Pseudomonas aeruginosa PA14 infection versus E. coli OP50 feeding in npr-8 mutant Caenorhabditis elegans

Adult Caenorhabditis elegans lacking the neuronal G protein-coupled receptor NPR-8 were exposed to the intestinal pathogen Pseudomonas aeruginosa PA14 or kept on the harmless laboratory food E. coli OP50. Whole worms were then compared by label-free proteomics. The study proposes that NPR-8 signalling from neurons influences DNA replication and repair in the germline during infection.

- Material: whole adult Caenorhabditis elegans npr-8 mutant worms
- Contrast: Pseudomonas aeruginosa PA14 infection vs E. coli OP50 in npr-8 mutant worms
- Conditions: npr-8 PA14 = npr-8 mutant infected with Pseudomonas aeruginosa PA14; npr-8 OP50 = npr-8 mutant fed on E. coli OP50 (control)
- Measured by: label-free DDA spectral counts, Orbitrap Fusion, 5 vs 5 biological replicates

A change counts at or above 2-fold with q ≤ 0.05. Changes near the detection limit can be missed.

Of 2255 proteins tested, 37 were higher and 36 lower in “npr-8 PA14” than in “npr-8 OP50”.

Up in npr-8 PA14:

| gene | accession | name | fold | same direction in | q |
| --- | --- | --- | --- | --- | --- |
| clec-63 | O45444 | C-type LECtin | 54x | 5/5 | 7e-09 |
| CELE_F45D11.15 | G5EFS5 | B30.2/SPRY domain-containing protein | 17x | 5/5 | 5e-07 |
| crn-2 | G5EG18 | Deoxyribonuclease TATDN1 | 14x | 5/5 | 2e-05 |
| pud-3 | G5EEV5 | 5C820 | 10x | 5/5 | 5e-06 |
| sysm-1 | Q22714 | ShKT domain-containing protein | 8.3x | 5/5 | 0.003 |
| cgp-1 | Q18905 | GTP-binding protein cgp-1 | 7.7x | 5/5 | 0.003 |
| clec-41 | P90732 | Cubilin | 7.6x | 5/5 | 0.003 |
| asp-1 | G5EEI4 | Aspartic protease 1 | 6.3x | 5/5 | 1e-09 |
| gst-20 | G5EC71 | glutathione transferase | 6.2x | 5/5 | 0.0007 |
| ttr-16 | P55955 | Transthyretin-like protein 16 | 5.9x | 5/5 | 0.001 |
| pycr-4 | Q20848 | Putative pyrroline-5-carboxylate reductase 4 | 5.8x | 5/5 | 0.01 |
| ptps-1 | O02058 | Putative 6-pyruvoyl tetrahydrobiopterin synthase | 5.6x | 5/5 | 0.02 |
| asp-6 | O01530 | Aspartic protease 6 | 5.2x | 5/5 | 5e-07 |
| cth-2 | P55216 | Putative cystathionine gamma-lyase 2 | 4.5x | 5/5 | 4e-06 |
| gst-5 | Q09596 | Probable glutathione S-transferase 5 | 3.6x | 5/5 | 0.0004 |
| C01B10.6 | H2KYC9 | C01B10.6, isoform a | 3.6x | 5/5 | 0.04 |
| skr-4 | Q9U1Y9 | Skp1-related protein | 3.5x | 5/5 | 0.02 |
| skr-3 | G5EE67 | Skp1-related protein | 3.5x | 5/5 | 0.003 |
| acox-1.1 | O62140 | Acyl-coenzyme A oxidase acox-1.1 | 3.4x | 5/5 | 0.003 |
| spp-5 | Q86FL8 | Saposin B-type domain-containing protein | 3.1x | 5/5 | 0.04 |
| pud-1.2 | G5EET8 | Up-regulated in Daf-2 domain-containing protein | 3.1x | 5/5 | 1e-05 |
| lec-6 | Q9N384 | Galectin | 3x | 5/5 | 0.005 |
| nucl-1 | O45181 | Nucleolin homolog 1 | 2.9x | 5/5 | 0.03 |
| dsc-4 | G5ECG7 | Microsomal triglyceride transfer protein homolog | 2.6x | 5/5 | 0.004 |
| CELE_Y25C1A.13 | Q9TYL2 | Delta(3,5)-Delta(2,4)-dienoyl-CoA isomerase, mitochondrial | 2.4x | 5/5 | 0.03 |
| CELE_F49E2.5 | Q20626 | F49E2.5, isoform a | 2.4x | 5/5 | 0.003 |
| CELE_H03A11.2 | G5EFE3 | NLPC_P60 domain-containing protein | 2.4x | 5/5 | 0.004 |
| pud-2.1 | G5EBF3 | Up-regulated in Daf-2 domain-containing protein | 2.3x | 5/5 | 1e-05 |
| nsph-4.2 | G5ECF8 | Nematode Specific Peptide family | 2.3x | 5/5 | 0.03 |
| asp-3 | P55956 | Aspartic protease 3 | 2.1x | 5/5 | 0.02 |
| ctl-1 | O61235 | Catalase-2 | 2.1x | 5/5 | 0.02 |
| tth-1 | O17389 | Thymosin beta | 2x | 5/5 | 0.04 |

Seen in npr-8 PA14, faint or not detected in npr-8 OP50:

| gene name | protein id | description | replicates detected |
| --- | --- | --- | --- |
| gst-38 | O45451 | glutathione transferase | 5/5 |
| dod-24 | Q9XUH3 | CUB-like domain-containing protein | 5/5 |
| asp-14 | Q94271 | Peptidase A1 domain-containing protein | 5/5 |
| clec-209 | G5EBG4 | C-type lectin domain-containing protein | 5/5 |
| clec-65 | O45443 | C-type lectin domain-containing protein | 5/5 |

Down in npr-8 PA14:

| gene | accession | protein name | fold | same direction in | q |
| --- | --- | --- | --- | --- | --- |
| acdh-1 | H2KZG6 | ACDH-1, isoform a | 21x | 5/5 | 3e-09 |
| hrg-11.2 | Q19853 | C-type LECtin | 11x | 5/5 | 9e-05 |
| cpr-1 | P25807 | Gut-specific cysteine proteinase | 9.4x | 5/5 | 0.0004 |
| CELE_T13F3.6 | O18089 | T20D4.11-like domain-containing protein | 9.4x | 5/5 | 6e-06 |
| CELE_F11C1.5 | Q19346 | F11C1.5, isoform d | 8.6x | 5/5 | 0.001 |
| C30G12.2 | Q09486 | DeHydrogenases, Short chain | 7.4x | 5/5 | 0.002 |
| hrg-11.3 | G5ECR0 | C-type LECtin | 6.8x | 5/5 | 0.02 |
| vit-1 | P55155 | Vitellogenin-1 | 5.5x | 5/5 | 6e-06 |
| CELE_Y37A1B.5 | Q9XXF9 | Y37A1B.5, isoform a | 5.2x | 5/5 | 2e-05 |
| pfd-1 | Q17827 | Probable prefoldin subunit 1 | 4.9x | 5/5 | 0.03 |
| CELE_F21C10.9 | Q19661 | N-acetyltransferase domain-containing protein | 4.2x | 5/5 | 0.007 |
| CELE_F32D8.12 | Q7JLJ0 | D-lactate dehydrogenase (cytochrome) | 4.2x | 5/5 | 0.01 |
| dhgd-1 | G5EE46 | D-2-hydroxyglutarate dehydrogenase, mitochondrial | 4x | 5/5 | 8e-05 |
| lin-40 | O61907 | LIN-40, isoform a | 3.9x | 5/5 | 0.02 |
| adh-1 | Q17334 | Alcohol dehydrogenase 1 | 3.7x | 5/5 | 7e-05 |
| mcm-6 | P34647 | DNA replication licensing factor mcm-6 | 3.5x | 5/5 | 0.03 |
| msra-1 | O02089 | peptide-methionine (S)-S-oxide reductase | 3.1x | 5/5 | 0.0008 |
| ech-6 | P34559 | Probable enoyl-CoA hydratase, mitochondrial | 3x | 5/5 | 3e-06 |
| hphd-1 | Q9U2M4 | Hydroxyacid-oxoacid transhydrogenase, mitochondrial | 3x | 5/5 | 2e-06 |
| ule-3 | Q18947 | Uterine Lumin Expressed/locailized | 3x | 5/5 | 0.02 |
| CELE_F53F1.2 | P91997 | NADP-dependent oxidoreductase domain-containing protein | 2.9x | 5/5 | 0.004 |
| irg-7 | A0A131MBU3 | Protein irg-7 | 2.9x | 5/5 | 0.05 |
| sur-5 | Q21166 | Acetoacetyl-CoA synthetase | 2.8x | 5/5 | 0.02 |
| CELE_F09F7.4 | Q19278 | F09F7.4, isoform a | 2.7x | 5/5 | 9e-06 |
| cpr-6 | P43510 | Cathepsin B-like cysteine proteinase 6 | 2.5x | 5/5 | 0.0006 |
| mcm-7 | O16297 | DNA helicase | 2.4x | 5/5 | 0.03 |
| mtrr-1 | Q17574 | Methionine synthase reductase | 2.2x | 5/5 | 0.005 |
| mcm-4 | Q95XQ8 | DNA replication licensing factor mcm-4 | 2.1x | 5/5 | 0.05 |
| atic-1 | Q95QQ4 | ATIC-1, isoform b | 2.1x | 5/5 | 0.03 |
| eel-1 | Q9GUP2 | HECT-type E3 ubiquitin transferase | 2.1x | 5/5 | 0.04 |
| CELE_VF13D12L.3 | G5EDW8 | Malate dehydrogenase | 2x | 5/5 | 0.03 |

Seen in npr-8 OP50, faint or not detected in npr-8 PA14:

| gene | protein id | description | replicates detected |
| --- | --- | --- | --- |
| mthf-1 | Q17693 | Probable methylenetetrahydrofolate reductase (NADPH) | 5/5 |
| lys-4 | Q20964 | LYSozyme | 5/5 |
| mmaa-1 | Q22111 | Methylmalonic aciduria type A homolog, mitochondrial | 5/5 |
| cpr-4 | P43508 | Cathepsin B-like cysteine proteinase 4 | 5/5 |
| CELE_D1054.8 | Q18946 | DeHydrogenases, Short chain | 5/5 |

The induced proteins overlap strongly with the wild-type infection response: C-type lectins, CRN-2, PUD proteins, glutathione transferases and aspartic proteases. The replication licensing factors MCM-4, MCM-6 and MCM-7 fall with infection in this mutant, and histones tend lower, consistent with reduced germline DNA synthesis. The B12-responsive enzymes ACDH-1, MTHF-1 and MMAA-1 also drop, reflecting in part the change of bacterial diet.